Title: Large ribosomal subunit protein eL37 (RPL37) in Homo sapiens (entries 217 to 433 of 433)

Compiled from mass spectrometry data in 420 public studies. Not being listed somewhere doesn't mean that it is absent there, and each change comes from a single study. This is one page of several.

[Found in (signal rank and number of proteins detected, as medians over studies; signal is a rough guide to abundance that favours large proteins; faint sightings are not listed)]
Panc-1 cells	rank 2100 of 3800 (2 studies, 1000 to 3100)
cancer cell lines	rank 2800 of 6900 (2 studies, 2700 to 3000)
KM12C cells	rank 2800 of 6800 (1 study)
KBM-7 cells	rank 2900 of 7500 (1 study)
HK-2 cells (Homo sapiens with Severe acute respiratory syndrome coronavirus 2)	rank 2200 of 4300 (1 study)
iPSC-derived retinal pigment epithelium	rank 3000 of 7600 (1 study)
OECM-1 cells	rank 2800 of 6700 (1 study)
SNU-C5 cells (Homo sapiens with Escherichia coli)	rank 3300 of 9100 (1 study)
Ewing sarcoma cells	rank 2900 of 7300 (1 study)
HepG2 cells	rank 3000 of 7400 (6 studies, 1100 to 3500)
HaCaT cells (Homo sapiens with Human alphaherpesvirus 1)	rank 2600 of 5800 (1 study)
THP-1 macrophages	rank 2000 of 3200 (3 studies, 220 to 2600)
cardiac organoids	rank 2400 of 5000 (2 studies, 1800 to 3000)
SQ20B cells	rank 2000 of 3200 (1 study)
HFFF-TERT fibroblasts (Homo sapiens with Human betaherpesvirus 5)	rank 3100 of 7800 (1 study)
HFFF2 cells	rank 2900 of 6700 (1 study)
iPSC-derived neural cells	rank 3200 of 8300 (1 study)
heart	rank 2300 of 4200 (1 study)
monocytes	rank 1900 of 3000 (1 study)
nasal mucosa	rank 2200 of 4000 (1 study)
choroid plexus organoids	rank 2800 of 6300 (1 study)
astrocytes	rank 2700 of 5600 (1 study)
OV81.2 cells	rank 3100 of 7200 (1 study)
SK-N-SH cells (Homo sapiens with Severe acute respiratory syndrome coronavirus 2)	rank 2500 of 4600 (1 study)
RC-K8 cells	rank 3200 of 7800 (1 study)
midbrain organoids	rank 2900 of 6300 (1 study)
AsPC-1 cells	rank 3000 of 6700 (1 study)
CD8+ CAR-T cells	rank 2900 of 6400 (1 study)
ARPE-19 cells	rank 3300 of 8300 (1 study)
fibroblasts	rank 3100 of 7000 (2 studies, 2100 to 4000)
AML blasts	rank 2800 of 5800 (2 studies, 2600 to 3000)
SNU-C5 cells	rank 3300 of 8000 (1 study)
T cells	rank 2700 of 5100 (1 study)
PEO1 cells	rank 3000 of 6300 (1 study)
ovarian clear cell carcinoma cells	rank 2900 of 6100 (1 study)
MM6 cells	rank 2900 of 5900 (1 study)
1BR3-hTERT cells	rank 3300 of 7400 (1 study)
KM12SM cells	rank 3100 of 6700 (1 study)
GAMG cells	rank 3100 of 6600 (1 study)
Kasumi-1 cells	rank 3000 of 5900 (1 study)
MRC-5 cells	rank 2600 of 4700 (2 studies, 2100 to 3200)
A375 cells	rank 3500 of 8000 (5 studies, 440 to 5200)
MRC-5 cells (Homo sapiens with Simian adenovirus Y25 with Severe acute respiratory syndrome coronavirus 2)	rank 3000 of 5900 (1 study)
WM239A cells	rank 3300 of 7200 (1 study)
HaCaT cells	rank 2500 of 3900 (3 studies, 830 to 2600)
T24 cells	rank 3000 of 5700 (1 study)
LGG275 astrocytoma cells	rank 2900 of 5300 (1 study)
HFFF2 cells (Homo sapiens with Human betaherpesvirus 5)	rank 3300 of 6800 (1 study)
glioblastoma cells	rank 2800 of 4700 (2 studies, 840 to 4700)
cervical squamous cell carcinoma cells	rank 3200 of 6300 (1 study)
SKOV3-IP1 cells	rank 3200 of 6300 (1 study)
OCI-AML5 cells	rank 3200 of 5900 (1 study)
HEK293 Flp-In cells	rank 3800 of 8400 (1 study)
HFFF-TERT fibroblasts	rank 3500 of 6900 (2 studies, 2800 to 4100)
left atrium	rank 3000 of 5300 (1 study)
BJ-5ta cells	rank 3400 of 6400 (1 study)
OE33 cells	rank 3100 of 5500 (1 study)
PLB-985 cells	rank 3200 of 5900 (1 study)
KG-1 cells	rank 3300 of 6000 (1 study)
SK-N-BE(2)-C cells	rank 3000 of 4700 (1 study)
foreskin fibroblasts	rank 3800 of 7200 (1 study)
lung adenocarcinoma cells	rank 3800 of 7100 (2 studies, 2000 to 5500)
peripheral blood leukemia cells	rank 3400 of 5600 (3 studies, 2200 to 3400)
ovarian tumor	rank 3800 of 7300 (1 study)
OVCAR-8 cells	rank 3600 of 6600 (1 study)
AML cells	rank 3700 of 6600 (1 study)
iPSC-derived neuronal cells	rank 4000 of 7600 (1 study)
mammary epithelial and breast cancer cell lines	rank 3000 of 4300 (1 study)
dermal fibroblasts	rank 3400 of 5700 (5 studies, 1200 to 4400)
HFFF-TERT fibroblasts (Homo sapiens with Vaccinia virus)	rank 3900 of 6900 (2 studies, 3600 to 4100)
fibroblasts (Homo sapiens with Murine respirovirus)	rank 4000 of 7300 (1 study)
SET-2 cells	rank 3600 of 5900 (1 study)
colorectal cancer organoids	rank 3700 of 6200 (1 study)
CD4+CCR6- T cells	rank 3400 of 5000 (1 study)
SNU-423 cells	rank 3900 of 6600 (1 study)
NCI-H1568 cells	rank 4100 of 7200 (1 study)
Hep3B2.1-7 cells	rank 4000 of 6600 (1 study)
retinal pigment epithelium	rank 4200 of 7100 (1 study)
kidney cortex	rank 3900 of 6200 (1 study)
pleura	rank 3800 of 5500 (1 study)
LNCaP cells	rank 4100 of 6400 (2 studies)
synovial membrane	rank 4300 of 7000 (1 study)
PL-21 cells	rank 4000 of 5700 (1 study)
MCF7 and T47D cells	rank 4700 of 7400 (1 study)
TEX cells	rank 4500 of 6800 (1 study)
SW1463 cells	rank 5100 of 8600 (1 study)
kidney tubulointerstitium	rank 4600 of 6800 (1 study)
A549-hACE2 cells (Homo sapiens with Severe acute respiratory syndrome coronavirus 2)	rank 4600 of 6700 (1 study)
EBC-1 cells	rank 4900 of 7100 (1 study)
JJN-3 cells	rank 5500 of 8400 (1 study)
iPSC-derived cardiomyocytes	rank 6600 of 11000 (1 study)
head and neck squamous cell carcinoma tumor	rank 6200 of 9200 (1 study)
Merkel cell carcinoma xenograft tumor (Homo sapiens with Mus musculus)	rank 7100 of 11000 (1 study)

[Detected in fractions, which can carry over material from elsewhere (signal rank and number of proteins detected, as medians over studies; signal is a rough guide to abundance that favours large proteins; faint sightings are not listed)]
IMR-90 cells, insoluble fraction	rank 290 of 7300 (1 study)
HL-60 cells, nucleus	rank 150 of 1900 (1 study)
breast fibroblasts, extracellular vesicles	rank 270 of 1900 (1 study)
KM12L4a cells, culture medium	rank 340 of 2700 (1 study)
foreskin fibroblasts, cytoplasm	rank 510 of 5900 (1 study)
HEK293 cells, nucleoplasm	rank 400 of 3400 (1 study)
PANC-1 cells, cell surface	rank 270 of 1400 (1 study)
RPE-1 cells, cell-derived extracellular matrix	rank 290 of 1200 (1 study)
foreskin fibroblasts, nucleus	rank 580 of 4500 (1 study)
HEK293F cells, cytoplasm	rank 670 of 5700 (1 study)
HEK293T cells, extracellular vesicles	rank 450 of 2100 (3 studies, 420 to 1000)
HCT116 cells, nucleus	rank 810 of 3500 (1 study)
Jurkat cells, extracellular vesicles	rank 890 of 3600 (1 study)
U2OS cells, chromatin	rank 840 of 3100 (1 study)
HEK293F cells, nucleus	rank 1100 of 5100 (1 study)
HEK293T cells, microsomes	rank 1300 of 6400 (1 study)
Huh7 cells, nucleus	rank 1100 of 4200 (1 study)
Huh7 cells, cytoplasm	rank 1400 of 5700 (1 study)
glioblastoma cells, mitochondria-associated membranes	rank 1800 of 7500 (1 study)

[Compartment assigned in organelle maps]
ribosome	Flp-In 293 cells, U2OS cells, SGBS adipocytes, THP-1 cells
high-density nucleosol, including ribosome	HCC827 cells, MCF7 cells, NCI-H322 cells, U251 cells

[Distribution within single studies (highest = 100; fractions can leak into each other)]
embryoid bodies 100, induced pluripotent stem cells 83, foreskin fibroblasts 43
HT-29 cells 100, induced pluripotent stem cells 85, RKO cells 52
MM6 cells 100, Kasumi-1 cells 95, THP-1 cells 83, OCI-AML5 cells 80, down to Mono-Mac-6 cells 26
Panc 10.05 cells 100, HPAC cells 64, MIA PaCa-2 cells 36, AsPC-1 cells 13, down to SW1990 cells 3
pancreatic stellate cells 100, PANC-1 and stellate cell co-culture 19, PANC-1 cells 17
pancreatic stellate cells 100, PANC-1 cells 12, PANC-1 and stellate cell co-culture 9
fractions of neural stem cells: cytosol 100, whole 74, nucleus 40
fractions of HEK293T cells: microsomes 100, REEP5-positive ER membrane vesicles 41, whole 22
fractions of HEK293T cells: microsomes 100, whole 13, SEC61b-positive ER membrane vesicles 4

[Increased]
SARS-CoV-2 infection vs mock — primary human brain astrocytes cultured from healthy cortical tissue — 1.5× (n=3)
HIV-1 and SARS-CoV-2 co-infection vs mock — primary human brain astrocytes cultured from healthy cortical tissue — 1.5× (n=3)
day 7 of differentiation vs day 0 iPSCs — human Ff-I01 iPSCs differentiated into hepatocyte-like cells in 2D culture — 2× (n=3)
day 9 of differentiation vs day 0 iPSCs — human Ff-I01 iPSCs differentiated into hepatocyte-like cells in 2D culture — 2.6× (n=3)
day 11 of differentiation vs day 0 iPSCs — human Ff-I01 iPSCs differentiated into hepatocyte-like cells in 2D culture — 2.3× (n=3)
day 13 of differentiation vs day 0 iPSCs — human Ff-I01 iPSCs differentiated into hepatocyte-like cells in 2D culture — 2.1× (n=3); this study has 2 more such comparisons
IFNγ (250 U/ml, 48 h) vs untreated — human MD55A3 melanoma cells — 3.5× (n=2)
palbociclib (7 days) vs DMSO — serum-free culture medium of human MDA-MB-231 breast cancer cells — 1.5× (n=3)
formalin-fixed paraffin-embedded vs fresh frozen preservation — WHO grade I meningioma tumour tissue from patients — quantified only in FFPE (n=8)
wild-type COX4I1 cDNA vs empty vector — mitochondria isolated from COX4I1-knockout human MOLM-13 leukemia cells — 1.4× (n=3)
48 h after enzymatic dissociation vs undissociated monolayer — human induced pluripotent stem cell-derived retinal pigment epithelium monolayers — 1.4× (n=3)
10 µM TBBPS vs DMSO (4 days) — in vitro differentiated human SGBS adipocytes — 1.6× (n=4)
10 µM TCBPS vs DMSO (8 days) — in vitro differentiated human SGBS adipocytes — 1.6× (n=4)
7 days after wounding vs 1 day after wounding — full-thickness skin biopsies from leg wounds of healthy older adults — 1.3× (n=14)
Semliki Forest virus infection vs mock — human THP-1 cells — 5.7× (n=4)

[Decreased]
EBV infection (7 days) vs uninfected — primary B cells isolated from human peripheral blood and cultured — 1.5× (n=3)
BT-549 triple-negative breast cancer cells vs non-tumorigenic MCF-10A cells — human BT-549 breast cancer cells vs human MCF-10A breast epithelial cells — 1.7× (n=9)
cortical organoids (IDMA medium) vs undifferentiated iPSCs — 10-week cortical organoids differentiated from human induced pluripotent stem cells vs human induced pluripotent stem cells (UCLiOO017-A-1 line) — quantified only in iPSC (n=3)
p62 knockdown vs control shRNA — cultured human cancer cells carrying mutant p53 R273H — 1.6× (n=2)
p53 and p62 double knockdown vs control shRNA — cultured human cancer cells carrying mutant p53 R273H — 1.8× (n=2)
FBL knockdown vs scrambled control, 96 h — cultured human cells — 1.7× (n=3)
embryoid body differentiation vs undifferentiated stem cells — embryoid bodies differentiated from human HS980 embryonic stem cells vs human HS980 embryonic stem cells — 1.4× (n=3)
auxin-induced UPF1 depletion (24 h) vs DMSO — human HCT116 cells with auxin-inducible degron-tagged UPF1 — 2× (n=4)
heat shock vs control — crude chromatin fraction of human HEK293 cells — 2× (n=3)
SARS-CoV infection (48 h) vs mock — human Huh7 hepatoma cells — 1.9× (n=3)
RNF19B activation vs non-targeting control, both after CTL019 CAR-T cells — human JeKo-1 mantle cell lymphoma cells with CRISPR activation — 2.3× (n=3)
differentiation day 1 (24 h) vs proliferating myoblasts (day -1) — immortalized human KM155C25 skeletal muscle satellite cells — 1.4× (n=3)
differentiation day 2 (48 h) vs proliferating myoblasts (day -1) — immortalized human KM155C25 skeletal muscle satellite cells — 1.3× (n=3)
differentiation day 3 (72 h) vs proliferating myoblasts (day -1) — immortalized human KM155C25 skeletal muscle satellite cells — 1.7× (n=3)
differentiation day 4 (96 h) vs proliferating myoblasts (day -1) — immortalized human KM155C25 skeletal muscle satellite cells — 1.8× (n=3)
long-term estrogen deprivation vs parental regular medium — human MCF7 breast cancer cells — 1.5× (n=3)
palbociclib (7 days) vs DMSO, in serum-containing medium — human MDA-MB-231 breast cancer cells — 1.7× (n=2)
MDA-MB-231 triple-negative breast cancer cells vs non-tumorigenic MCF-10A cells — human MDA-MB-231 breast cancer cells vs human MCF-10A breast epithelial cells — 1.7× (n=9)
ONECUT2 induction with doxycycline vs uninduced — human NCI-H510 small cell lung cancer cells with doxycycline-inducible ONECUT2 — 1.5× (n=4)
KANSL2 overexpression vs empty-vector control — human NCI-H929 multiple myeloma cells — 1.8× (n=4)
5 uM brequinar (24 h) vs DMSO — human PaTu-8988T pancreatic cancer cells — 1.4× (n=3)
day 8 vs day 0 of neuronal induction, 2D culture — human ReNcell neural stem cells differentiated into neurons — 1.5× (n=2)
day 18 vs day 0 of neuronal induction, 2D culture — human ReNcell neural stem cells differentiated into neurons — 1.7× (n=2)
day 8 vs day 0 of neuronal induction, 3D culture — human ReNcell neural stem cells differentiated into neurons — 1.4× (n=2)
day 18 vs day 0 of neuronal induction, 3D culture — human ReNcell neural stem cells differentiated into neurons — 1.9× (n=2)
retinoic acid in 10% FBS for 6 days vs undifferentiated — human SH-SY5Y neuroblastoma cells — 2.1× (n=3)
retinoic acid then retinoic acid plus TPA in 10% FBS for 6 days vs undifferentiated — human SH-SY5Y neuroblastoma cells — 1.9× (n=3)
retinoic acid in 3% FBS for 6 days vs undifferentiated — human SH-SY5Y neuroblastoma cells — 1.9× (n=3)
retinoic acid then retinoic acid plus TPA in 3% FBS for 6 days vs undifferentiated — human SH-SY5Y neuroblastoma cells — 1.6× (n=3)
8 days vs 0 min of differentiation — human pluripotent stem cells differentiating into cerebral organoids — 1.4× (n=4)
Pladienolide B (1.5 nM, 48 h) vs untreated — human SW620 colorectal adenocarcinoma cells — 1.3× (n=3)
DON vs untreated — human U1 promonocytic cells latently infected with HIV-1 — 1.9× (n=3)
DON plus prostratin vs untreated — human U1 promonocytic cells latently infected with HIV-1 — 1.9× (n=3)
prostratin vs untreated — human U937 promonocytic cells — 1.4× (n=3)
DON vs untreated — human U937 promonocytic cells — 1.6× (n=3)
DON plus prostratin vs untreated — human U937 promonocytic cells — 2.2× (n=3)
TBXT-inhibiting DARPin D4 vs control DARPin E3_5, both with non-targeting sgRNA — human UM-Chor1 chordoma cells expressing Cas9 — 1.6× (n=3)

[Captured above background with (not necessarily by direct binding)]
LNA phosphorothioate SSO pull-down vs beads alone — streptavidin bead pull-downs from lysates of differentiated human KM571 muscle cells — 29× (n=3)
2'MOE phosphorothioate SSO pull-down vs beads alone — streptavidin bead pull-downs from lysates of differentiated human KM571 muscle cells — 10× (n=3)
tcDNA phosphorothioate SSO pull-down vs beads alone — streptavidin bead pull-downs from lysates of differentiated human KM571 muscle cells — 12× (n=3)
tcDNA TSB-C1 pull-down vs beads alone — streptavidin bead pull-downs from lysates of differentiated human KM571 muscle cells — 16× (n=3)
tcDNA TSB-T3 pull-down vs beads alone — streptavidin bead pull-downs from lysates of differentiated human KM571 muscle cells — 15× (n=3)
HMGN5-GFP pull-down vs GFP alone — anti-GFP pull-downs from human Flp-In cells expressing GFP, induced with doxycycline — 3.1× (n=3)
BirA*-CAPAM pull-down vs BirA* alone — streptavidin BioID pull-downs from human HEK293 T-REx Flp-In cells — 4.6× (n=3)
BirA*-CAPAM pull-down vs NLS-BirA* — streptavidin BioID pull-downs from human HEK293 T-REx Flp-In cells — 5.1× (n=3)
METTL3-BirA* (C-terminal) pull-down vs BirA* alone — streptavidin BioID pull-downs from human HEK293 T-REx Flp-In cells — 2.2× (n=4)
METTL3-BirA* (C-terminal) pull-down vs NLS-BirA* — streptavidin BioID pull-downs from human HEK293 T-REx Flp-In cells — 2.5× (n=4); this study has 2 more such comparisons
STG-p62 pull-down vs p62 knockout pull-down — GFP-Trap pull-downs from the membranous fraction of human Hap1 cells — 2.1× (n=3)
anti-IGF2BP3 pull-down vs control IgG, DMSO vehicle — anti-IGF2BP3 or control IgG immunoprecipitates from human HCT116 cells — 39× (n=3)
anti-IGF2BP3 pull-down vs control IgG, tunicamycin — anti-IGF2BP3 or control IgG immunoprecipitates from human HCT116 cells — 33× (n=3)
anti-IGF2BP3 pull-down with RNase wash vs control IgG, DMSO vehicle — anti-IGF2BP3 or control IgG immunoprecipitates from human HCT116 cells — 33× (n=3)
RPS3A-GFP pull-down vs untagged control — anti-GFP pull-downs from human HCT116 cells — 3.3× (n=3)
G74V FUBI-eS30-StHA pull-down vs HASt-GFP pull-down — StrepTactin pull-downs from human HEK293 Flp-In T-REx cells — quantified only in G74V mutant (n=3)
EYA4-APEX vs cytosolic APEX — APEX proximity-labelling streptavidin pull-downs from human HEK293 cells expressing mu-opioid receptor — 31× (n=3)
APEX2-ULK1 vs APEX2 alone, both with non-targeting siRNA — APEX2 proximity-labelling streptavidin pull-downs from human HEK293 Flp-In T-REx cells — 7.7× (n=3)
APEX2-ULK1 vs APEX2 alone, both with FIP200 siRNA — APEX2 proximity-labelling streptavidin pull-downs from human HEK293 Flp-In T-REx cells — 5.3× (n=3)
anti-ADAR1 IP vs IgG IP — anti-ADAR1 pull-downs from human Flp-In T-REx 293 cells vs anti-IgG pull-downs from human Flp-In T-REx 293 cells — quantified only in ADAR1 IP (n=6)
AMP-Rlig1 pull-down vs bead control, menadione-treated cells — pull-downs with recombinant AMP-Rlig1 from lysates of human HEK293 Rlig1-knockout cells vs pull-downs with beads alone from lysates of human HEK293 Rlig1-knockout cells — 3.6× (n=3)
Flag-YTHDC1 pull-down vs empty vector pull-down — anti-FLAG pull-downs from human HEK293T cells — 6.9× (n=3)
FLAG-MAPK1 pull-down vs empty vector pull-down — anti-FLAG pull-downs from human HKE3 colon cancer cells — 2.5× (n=6)
BirA-TAZ pull-down vs BirA empty — streptavidin BioID pull-downs from human LX-2 hepatic stellate cells — 2.6× (n=3)
His6-Max pull-down vs His6-GFP control pull-down — His6-tagged bait pull-downs on m-IMAC columns from human MCF-7 cell lysate — 3.9× (n=3, technical repeats)
APEX2-ULK1 wild type vs APEX2 alone, both tethered to mitochondria — APEX2 proximity-labelling streptavidin pull-downs from human U2OS Flp-In T-REx cells expressing mitochondria-anchored FRB-FIS1 — 5.5× (n=3)

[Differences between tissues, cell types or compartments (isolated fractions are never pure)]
nucleus vs cytosol, resting cells — Homo sapiens CD4+ T cells — 1.7× lower (n=3)
membrane/organelle fraction vs cytosol, resting cells — Homo sapiens CD4+ T cells — 1.7× lower (n=3)
fibroblasts vs iPSCs — Homo sapiens — 1.9× lower (n=3)
foreskin fibroblasts vs H9 embryonic stem cells — Homo sapiens — 1.4× lower (n=3)
foreskin fibroblasts vs HS980 embryonic stem cells — Homo sapiens — 1.6× lower (n=3)
microsomes vs cell lysate — human HEK293T cells expressing cleavable epitope-tagged REEP5 — 4.4× higher (n=3)
microsomes vs cell lysate — human HEK293T cells expressing cleavable epitope-tagged SEC61b — 7.6× higher (n=3)
nucleus vs whole cell input — human neural stem cells — 1.8× lower (n=4)
nucleus vs cytosol — human neural stem cells — 2.3× lower (n=4)
islets vs exocrine tissue, non-pregnant — Homo sapiens — 1.7× lower (n=6)
RKO cells vs iPSCs — Homo sapiens — 1.6× lower (n=3)

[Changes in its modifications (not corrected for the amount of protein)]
S95 phosphorylation (P61927): vvDD-IL2 vaccinia virus infection vs mock — human PANC-1 pancreatic carcinoma cells — 3.7× higher (n=4)
S96 phosphorylation (P61927): CT45 siRNA vs control siRNA, untreated — human 59M ovarian cancer cells — 1.7× lower (n=4)
S97 phosphorylation (P61927): MRTX1257 (24 h) vs DMSO — human MIA PaCa-2 pancreatic cancer cells — 1.4× higher (n=4)
S97 phosphorylation (P61927): vvDD-IL2 vaccinia virus infection vs mock — human PANC-1 pancreatic carcinoma cells — 2.1× higher (n=4)
T17 phosphorylation (P61927): MRTX1257 (24 h) vs DMSO — human MIA PaCa-2 pancreatic cancer cells — 2.6× higher (n=4)